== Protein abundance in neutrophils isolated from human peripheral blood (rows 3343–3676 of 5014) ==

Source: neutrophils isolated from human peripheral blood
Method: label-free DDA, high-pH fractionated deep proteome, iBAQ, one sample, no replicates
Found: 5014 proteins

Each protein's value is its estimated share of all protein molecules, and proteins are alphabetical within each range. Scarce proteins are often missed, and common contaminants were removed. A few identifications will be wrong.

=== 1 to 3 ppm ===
Aladin (AAAS)
ATP-binding cassette sub-family F member 3 (ABCF3)
Disintegrin and metalloproteinase domain-containing protein 19 (ADAM19)
2-aminoethanethiol dioxygenase (ADO)
ADP-ribosylhydrolase ARH1 (ADPRH)
Mitochondrial inner membrane m-AAA protease component AFG3L2 (AFG3L2)
Protein ELYS (AHCTF1)
Aldo-keto reductase family 1 member B1 (AKR1B1)
Aldo-keto reductase family 1 member C3 (AKR1C3/AKR1C1)
Chitobiosyldiphosphodolichol beta-mannosyltransferase (ALG1)
Ankyrin repeat and SAM domain-containing protein 1A (ANKS1A)
Arf-GAP with Rho-GAP domain, ANK repeat and PH domain-containing protein 3 (ARAP3)
Cotranscriptional regulator ARB2A (ARB2A)
ADP-ribosylation factor GTPase-activating protein 3 (ARFGAP3)
Brefeldin A-inhibited guanine nucleotide-exchange protein 2 (ARFGEF2)
AT-rich interactive domain-containing protein 1A (ARID1A)
Protein ARK2N (ARK2N)
ADP-ribosylation factor-like protein 15 (ARL15)
ADP-ribosylation factor-like protein 2 (ARL2)
ADP-ribosylation factor-like protein 2-binding protein (ARL2BP)
Armadillo-like helical domain-containing protein 3 (ARMH3)
Autophagy-related protein 16-1 (ATG16L1)
Cysteine protease ATG4B (ATG4B)
Serine-protein kinase ATM (ATM)
Probable phospholipid-transporting ATPase IM (ATP8B4)
Ataxin-2-like protein (ATXN2L)
Beta-1,3-glucosyltransferase (B3GLCT)
N-acetyllactosaminide beta-1,3-N-acetylglucosaminyltransferase 2 (B3GNT2)
Branched-chain-amino-acid aminotransferase, mitochondrial (BCAT2)
Bridging integrator 3 (BIN3)
Baculoviral IAP repeat-containing protein 2 (BIRC2/BIRC3)
BCL2/adenovirus E1B 19 kDa protein-interacting protein 2 (BNIP2)
Biorientation of chromosomes in cell division protein 1-like 1 (BOD1L1)
Bromodomain-containing protein 8 (BRD8)
Protein Njmu-R1 (C17orf75)
Uncharacterized protein C1orf50 (C1orf50)
Phospholipid transfer protein C2CD2L (C2CD2L)
Uncharacterized protein C6orf47 (C6orf47)
Complement component C9 (C9)
Calcium-binding protein 39-like (CAB39L)
Caspase recruitment domain-containing protein 9 (CARD9)
Coiled-coil domain-containing protein 91 (CCDC91)
Cell cycle progression protein 1 (CCPG1)
Parafibromin (CDC73)
Cyclin-dependent kinase 19 (CDK19)
Centrosomal protein 43 (CEP43)
Craniofacial development protein 1 (CFDP1)
CASP8 and FADD-like apoptosis regulator (CFLAR)
Creatine kinase B-type (CKB)
Calcium-activated chloride channel regulator 1 (CLCA1)
CAP-Gly domain-containing linker protein 2 (CLIP2)
Bis(monoacylglycero)phosphate synthase CLN5 (CLN5)
Ceroid-lipofuscinosis neuronal protein 6 (CLN6)
Methylosome subunit pICln (CLNS1A)
ATP-dependent Clp protease proteolytic subunit, mitochondrial (CLPP)
Calponin-1 (CNN1)
CCR4-NOT transcription complex subunit 2 (CNOT2)
CCR4-NOT transcription complex subunit 9 (CNOT9)
Protein canopy homolog 4 (CNPY4)
Conserved oligomeric Golgi complex subunit 2 (COG2)
Procollagen galactosyltransferase 1 (COLGALT1)
COMM domain-containing protein 7 (COMMD7)
Coronin-2A (CORO2A)
Crooked neck-like protein 1 (CRNKL1)
Cleavage stimulation factor subunit 3 (CSTF3)
Beta-catenin-like protein 1 (CTNNBL1)
C-X-C motif chemokine 6 (CXCL6/CXCL5)
CYFIP-related Rac1 interactor A (CYRIA)
Death-associated protein 1 (DAP)
Dual adapter for phosphotyrosine and 3-phosphotyrosine and 3-phosphoinositide (DAPP1)
Lipoamide acyltransferase component of branched-chain alpha-keto acid dehydrogenase complex, mitochondrial (DBT)
DDB1- and CUL4-associated factor 11 (DCAF11)
7-dehydrocholesterol reductase (DHCR7)
ATP synthase subunit s, mitochondrial (DMAC2L)
DNA methyltransferase 1-associated protein 1 (DMAP1)
DnaJ homolog subfamily A member 4 (DNAJA4)
DnaJ homolog subfamily B member 12 (DNAJB12)
Dynamin-binding protein (DNMBP)
Zinc finger protein ubi-d4 (DPF2)
Dipeptidyl peptidase 8 (DPP8)
Kinetochore-associated protein DSN1 homolog (DSN1)
Transcription factor E2F3 (E2F3)
Epithelial cell-transforming sequence 2 oncogene-like (ECT2L)
Probable RNA-binding protein EIF1AD (EIF1AD)
Eukaryotic translation initiation factor 2A (EIF2A)
Translation initiation factor eIF2B subunit beta (EIF2B2)
Translation initiation factor eIF2B subunit gamma (EIF2B3)
ER membrane protein complex subunit 1 (EMC1)
ER membrane protein complex subunit 2 (EMC2)
Fatty-acid amide hydrolase 1 (FAAH)
Protein FAM91A1 (FAM91A1)
F-box only protein 22 (FBXO22)
F-box only protein 4 (FBXO4)
IgGFc-binding protein (FCGBP)
F-BAR domain only protein 2 (FCHO2)
L-fucose kinase (FCSK)
FHF complex subunit HOOK-interacting protein 1B (FHIP1B)
Four and a half LIM domains protein 3 (FHL3)
Folliculin (FLCN)
Filamin-B (FLNB)
Fibronectin (FN1)
FERM domain-containing protein 8 (FRMD8)
FUN14 domain-containing protein 2 (FUNDC2)
Polypeptide N-acetylgalactosaminyltransferase 2 (GALNT2)
N-acetylgalactosaminyltransferase 7 (GALNT7)
Guanylate-binding protein 5 (GBP5)
GRIP and coiled-coil domain-containing protein 1 (GCC1)
GRIP and coiled-coil domain-containing protein 2 (GCC2)
Glycerophosphodiester phosphodiesterase 1 (GDE1)
Guanine nucleotide-binding protein-like 1 (GNL1)
G-patch domain and KOW motifs-containing protein (GPKOW)
G protein pathway suppressor 2 (GPS2)
Progranulin (GRN)
GTP-binding protein 4 (GTPBP4)
2-hydroxyacyl-CoA lyase 1 (HACL1)
HEAT repeat-containing protein 5B (HEATR5B)
Probable E3 ubiquitin-protein ligase HERC1 (HERC1)
Probable E3 ubiquitin-protein ligase HERC3 (HERC3)
Heat shock 70 kDa protein 14 (HSPA14)
Heat shock protein 105 kDa (HSPH1)
Huntingtin (HTT)
Isocitrate dehydrogenase [NAD] subunit beta, mitochondrial (IDH3B)
Iduronate 2-sulfatase (IDS)
Interleukin-18 receptor 1 (IL18R1)
Type II inositol 1,4,5-trisphosphate 5-phosphatase (INPP5B)
Integrator complex subunit 1 (INTS1)
Integrator complex subunit 10 (INTS10)
Integrator complex subunit 11 (INTS11)
Integrator complex subunit 14 (INTS14)
Integrator complex subunit 6 (INTS6)
Importin-11 (IPO11)
Pre-mRNA-splicing factor ISY1 homolog (ISY1)
Inositol 1,4,5-trisphosphate-gated calcium channel ITPR2 (ITPR2)
Influenza virus NS1A-binding protein (IVNS1ABP)
Kalirin (KALRN)
Lysine-specific histone demethylase 1A (KDM1A)
Kinesin-like protein KIF1B (KIF1B)
Kinectin (KTN1)
La-related protein 1 (LARP1)
Protein LBH (LBH)
RNA polymerase-associated protein LEO1 (LEO1)
Protein lin-7 homolog C (LIN7C)
Lipopolysaccharide-responsive and beige-like anchor protein (LRBA)
Lanosterol synthase (LSS)
Mitotic spindle assembly checkpoint protein MAD1 (MAD1L1)
Alpha-mannosidase 2C1 (MAN2C1)
Mitogen-activated protein kinase kinase kinase 7 (MAP3K7)
Methylcrotonoyl-CoA carboxylase subunit alpha, mitochondrial (MCCC1)
Mapk-regulated corepressor-interacting protein 1 (MCRIP1)
Mediator of RNA polymerase II transcription subunit 20 (MED20)
Mediator of RNA polymerase II transcription subunit 8 (MED8)
Menin (MEN1)
Uroporphyrinogen-III synthase (Mgu)
GATOR2 complex protein MIOS (MIOS)
Methylmalonyl-CoA mutase, mitochondrial (MMUT)
MAGUK p55 subfamily member 7 (MPP7)
mRNA turnover protein 4 homolog (MRTO4)
DNA mismatch repair protein Msh2 (MSH2)
Mitochondrial amidoxime-reducing component 1 (MTARC1)
Myotubularin (MTM1)
Myotubularin-related protein 9 (MTMR9)
Mitochondrial transcription rescue factor 1 (MTRES1)
Exosome RNA helicase MTR4 (MTREX)
Metaxin-2 (MTX2)
Interferon-induced GTP-binding protein Mx1 (MX1)
Matrix-remodeling-associated protein 7 (MXRA7)
E3 ubiquitin-protein ligase MYCBP2 (MYCBP2)
Alpha-N-acetylglucosaminidase (NAGLU)
Nuclear cap-binding protein subunit 3 (NCBP3)
Nuclear receptor coactivator 4 (NCOA4)
Nuclear receptor coactivator 7 (NCOA7)
NADH dehydrogenase [ubiquinone] 1 beta subcomplex subunit 6 (NDUFB6)
NADH dehydrogenase [ubiquinone] flavoprotein 1, mitochondrial (NDUFV1)
NF-kappa-B inhibitor alpha (NFKBIA)
Nuclear transcription factor Y subunit alpha (NFYA)
Non-homologous end-joining factor 1 (NHEJ1)
Nuclear receptor subfamily 2 group C member 2 (NR2C2)
Non-structural maintenance of chromosomes element 3 homolog (NSMCE3)
28S rRNA (cytosine-C(5))-methyltransferase (NSUN5)
N-terminal Xaa-Pro-Lys N-methyltransferase 1 (NTMT1)
Tudor-interacting repair regulator protein (NUDT16L1)
Nuclear pore complex protein Nup153 (NUP153)
OCIA domain-containing protein 1 (OCIAD1)
2-oxoglutarate and iron-dependent oxygenase domain-containing protein 2 (OGFOD2)
Protein OS-9 (OS9)
Ubiquitin thioesterase otulin (OTULIN)
P2X purinoceptor 4 (P2RX4)
Prolyl 4-hydroxylase subunit alpha-1 (P4HA1)
Poly(A) polymerase alpha (PAPOLA)
Protein mono-ADP-ribosyltransferase PARP14 (PARP14)
[Pyruvate dehydrogenase (acetyl-transferring)] kinase isozyme 1, mitochondrial (PDK1)
PDZ domain-containing protein 8 (PDZD8)
6-phosphofructo-2-kinase/fructose-2,6-bisphosphatase 3 (PFKFB3)
Phosphatase and actin regulator 4 (PHACTR4)
Polyhomeotic-like protein 2 (PHC2)
Phosphatidylinositol 4-kinase alpha (PI4KA)
Phosphatidylinositol 3-kinase regulatory subunit beta (PIK3R2)
Phosphoinositide 3-kinase regulatory subunit 5 (PIK3R5)
Putative phospholipase B-like 2 (PLBD2)
1-phosphatidylinositol 4,5-bisphosphate phosphodiesterase beta-3 (PLCB3)
Procollagen-lysine,2-oxoglutarate 5-dioxygenase 1 (PLOD1)
Plastin-1 (PLS1)
Mitochondrial-processing peptidase subunit alpha (PMPCA)
Patatin-like phospholipase domain-containing protein 2 (PNPLA2)
POC1 centriolar protein homolog B (POC1B)
Protein O-glucosyltransferase 3 (POGLUT3)
Serum paraoxonase/arylesterase 1 (PON1)
Putative beta-actin-like protein 3 (POTEKP)
Protein phosphatase 1H (PPM1H)
Protein phosphatase 1 regulatory subunit 12B (PPP1R12B)
Peptidylprolyl isomerase domain and WD repeat-containing protein 1 (PPWD1)
Pre-mRNA-processing factor 39 (PRPF39)
Tyrosine-protein phosphatase non-receptor type 22 (PTPN22)
Tyrosine-protein phosphatase non-receptor type 9 (PTPN9)
Receptor-type tyrosine-protein phosphatase alpha (PTPRA)
Pseudouridylate synthase 1 homolog (PUS1)
Transcriptional regulator QRICH1 (QRICH1)
Rab11 family-interacting protein 4 (RAB11FIP4)
Rab-3A-interacting protein (RAB3IP)
Geranylgeranyl transferase type-2 subunit beta (RABGGTB)
Ras-specific guanine nucleotide-releasing factor RalGPS2 (RALGPS2)
Ran-binding protein 9 (RANBP9)
RNA-binding protein 15 (RBM15)
Probable RNA-binding protein 23 (RBM23)
RNA-binding protein 26 (RBM26)
Reticulocalbin-1 (RCN1)
Retinol dehydrogenase 13 (RDH13)
Replication factor C subunit 2 (RFC2)
Rho-related GTP-binding protein RhoF (RHOF)
RILP-like protein 1 (RILPL1)
RILP-like protein 2 (RILPL2)
Ras and Rab interactor-like protein (RINL)
GTP-binding protein Rit1 (RIT1)
Regulator of microtubule dynamics protein 3 (RMDN3)
E3 ubiquitin-protein ligase RNF113A (RNF113A)
E3 ubiquitin-protein ligase RNF149 (RNF149)
E3 ubiquitin-protein ligase RNF170 (RNF170)
E3 ubiquitin-protein ligase RNF181 (RNF181)
E3 ubiquitin-protein ligase NRDP1 (RNF41)
RNA polymerase II-associated protein 3 (RPAP3)
Ribosomal protein S6 kinase beta-2 (RPS6KB2)
Ribonucleoside-diphosphate reductase subunit M2 B (RRM2B)
Runt-related transcription factor 1 (RUNX1)
Serum amyloid A-4 protein (SAA4)
Protein SAAL1 (SAAL1)
Histone deacetylase complex subunit SAP130 (SAP130)
SR-related and CTD-associated factor 4 (SCAF4)
Sec1 family domain-containing protein 2 (SCFD2)
Secernin-3 (SCRN3)
N-terminal kinase-like protein (SCYL1)
Protein transport protein Sec23B (SEC23B)
Protein sel-1 homolog 1 (SEL1L)
Selenoprotein F (SELENOF)
Semaphorin-4B (SEMA4B)
Septin-11 (SEPTIN11)
Actin-histidine N-methyltransferase (SETD3)
Sideroflexin-2 (SFXN2)
Serine/threonine-protein kinase Sgk3 (SGK3)
SH2 domain-containing protein 3C (SH2D3C)
SH3 domain-binding protein 2 (SH3BP2)
Natural resistance-associated macrophage protein 1 (SLC11A1)
Electrogenic aspartate/glutamate antiporter SLC25A12, mitochondrial (SLC25A12)
Solute carrier family 2, facilitated glucose transporter member 5 (SLC2A5)
Zinc transporter 7 (SLC30A7)
Kanadaptin (SLC4A1AP)
Anion exchange protein 2 (SLC4A2)
Solute carrier family 67 member A1 (SLC67A1)
Mitochondrial sodium/calcium exchanger protein (SLC8B1)
Sodium/hydrogen exchanger 1 (SLC9A1)
Mothers against decapentaplegic homolog 4 (SMAD4)
Stromal membrane-associated protein 1 (SMAP1)
Spastin (SPAST)
Serine/arginine repetitive matrix protein 2 (SRRM2)
Cohesin subunit SA-1 (STAG1)
StAR-related lipid transfer protein 3 (STARD3)
STARD3 N-terminal-like protein (STARD3NL)
Serine/threonine-protein kinase 32C (STK32C)
STE20/SPS1-related proline-alanine-rich protein kinase (STK39)
Striatin-4 (STRN4)
Syntaxin-6 (STX6)
Pre-mRNA-splicing factor SYF2 (SYF2)
Symplekin (SYMPK)
Transforming acidic coiled-coil-containing protein 1 (TACC1)
Transcription initiation factor TFIID subunit 6 (TAF6)
Transcription initiation factor TFIID subunit 9 (TAF9/TAF9B)
Transmembrane anterior posterior transformation protein 1 homolog (TAPT1)
Deoxyribonuclease TATDN3 (TATDN3)
Tubulin-specific chaperone D (TBCD)
T-complex protein 11-like protein 1 (TCP11L1)
Tyrosyl-DNA phosphodiesterase 1 (TDP1)
Tudor domain-containing protein 7 (TDRD7)
TGF-beta receptor type-1 (TGFBR1)
THO complex subunit 2 (THOC2)
THO complex subunit 5 (THOC5)
THO complex subunit 7 (THOC7)
tRNA (guanine(6)-N(2))-methyltransferase THUMP3 (THUMPD3)
Mitochondrial import inner membrane translocase subunit TIM44 (TIMM44)
Transmembrane and coiled-coil domains protein 1 (TMCC1)
Transmembrane protein 160 (TMEM160)
Putative divalent cation/proton antiporter TMEM165 (TMEM165)
Endosomal/lysosomal proton channel TMEM175 (TMEM175)
Mechanosensitive cation channel TMEM63B (TMEM63B)
Transmembrane protein with metallophosphoesterase domain (TMPPE)
Tumor necrosis factor ligand superfamily member 10 (TNFSF10)
TraB domain-containing protein (TRABD)
TNF receptor-associated factor 3 (TRAF3)
Translocating chain-associated membrane protein 1 (TRAM1)
Trafficking protein particle complex subunit 2 (TRAPPC2/TRAPPC2B)
Triggering receptor expressed on myeloid cells 1 (TREM1)
E3 ubiquitin-protein ligase TRIM33 (TRIM33)
Pachytene checkpoint protein 2 homolog (TRIP13)
tRNA (adenine(58)-N(1))-methyltransferase catalytic subunit TRMT61A (TRMT61A)
Tetratricopeptide repeat protein 38 (TTC38)
Terminal uridylyltransferase 7 (TUT7)
Twinfilin-1 (TWF1)
Ubiquilin-4 (UBQLN4)
Regulator of nonsense transcripts 3B (UPF3B)
Ubiquitin carboxyl-terminal hydrolase 32 (USP32)
Utrophin (UTRN)
Intermembrane lipid transfer protein VPS13C (VPS13C)
Vacuolar protein sorting-associated protein 53 homolog (VPS53)
Serine/threonine-protein kinase VRK3 (VRK3)
Wings apart-like protein homolog (WAPL)
Putative WAS protein family homolog 3 (WASH3P/WASH2P/WASHC1)
WD repeat-containing protein 81 (WDR81)
Pre-mRNA-splicing regulator WTAP (WTAP)
Exportin-4 (XPO4)
Xylulose kinase (XYLB)
YEATS domain-containing protein 4 (YEATS4)
Protein YIPF4 (YIPF4)
YLP motif-containing protein 1 (YLPM1)
Zinc finger and BTB domain-containing protein 7B (ZBTB7B)
Zinc finger C3HC-type protein 1 (ZC3HC1)
Zinc finger Ran-binding domain-containing protein 2 (ZRANB2)